## Ccdc3, Coiled-coil domain-containing protein 3, Mus musculus [Q9D6Y1]

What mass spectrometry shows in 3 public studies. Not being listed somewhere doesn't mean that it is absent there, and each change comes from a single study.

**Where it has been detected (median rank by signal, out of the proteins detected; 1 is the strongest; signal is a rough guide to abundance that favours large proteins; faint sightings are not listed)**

thoracic aorta — #4800 of 7900 (1 study)

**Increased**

decellularized extracellular matrix of colon from mice; DSS colitis day 10 vs healthy: 5.3x (n=5)

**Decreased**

sciatic nerve of 4-week-old male mice; spared nerve injury vs sham surgery, 14 days after: 1.7x (n=6)